Arabidopsis thaliana At3g07680 (Transmembrane emp24 domain-containing protein p24beta2)

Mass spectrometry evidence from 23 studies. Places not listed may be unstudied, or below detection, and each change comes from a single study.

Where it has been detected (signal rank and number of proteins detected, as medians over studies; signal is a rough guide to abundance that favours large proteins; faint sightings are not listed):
- dry seed — no. 300 of 2800 (1 study)
- seed — no. 830 of 4400 (2 studies, 660 to 990)
- mature pollen — no. 930 of 3700 (1 study)
- seedling — no. 1500 of 4900 (5 studies, 1200 to 2900)
- shoot — no. 2400 of 3800 (2 studies, 2200 to 2700)
- whole plant — no. 2900 of 4800 (4 studies, 1900 to 6000)
- root — no. 3600 of 6600 (5 studies, 1500 to 5000)

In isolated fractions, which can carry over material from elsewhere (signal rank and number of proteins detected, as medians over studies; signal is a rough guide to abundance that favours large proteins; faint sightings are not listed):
- seed, monosomes — no. 350 of 6300 (1 study)
- inflorescence, nuclei-enriched extract — no. 580 of 3200 (1 study)
- seed, polysomes — no. 930 of 5300 (1 study)
- root, plasma membrane — no. 1300 of 4800 (1 study)

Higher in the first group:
- pNHP2 line vs wild type, in leaves of 28-day-old Arabidopsis thaliana plants: 1.8× (n=3)
- Cvi-0 vs Col-0, imbibed seeds, monosomal fraction, in seeds of Arabidopsis thaliana accession Cvi-0 vs seeds of Arabidopsis thaliana accession Col-0: 2.3× (n=3)
- nitrogen starvation vs control with nitrogen, in atg5 knockout, in Arabidopsis thaliana plants: 1.9× (n=4)
- carbon starvation vs control with carbon, in atg8 nine-gene mutant, in Arabidopsis thaliana plants: 4.6× (n=4)

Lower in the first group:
- imbibed (48 h) vs after-ripened seeds, monosomal fraction, in seeds of Arabidopsis thaliana accession Cvi-0: 4.1× (n=3)
- 24 h white light vs 0 h (etiolated), in whole seedlings of Arabidopsis thaliana Col-0 grown 3 days in the dark: 1.6× (n=3)
- 48 h white light vs 0 h (etiolated), in whole seedlings of Arabidopsis thaliana Col-0 grown 3 days in the dark: 1.9× (n=3)
- 72 h white light vs 0 h (etiolated), in whole seedlings of Arabidopsis thaliana Col-0 grown 3 days in the dark: 2.3× (n=3)
- 96 h white light vs 0 h (etiolated), in whole seedlings of Arabidopsis thaliana Col-0 grown 3 days in the dark: 3.5× (n=3)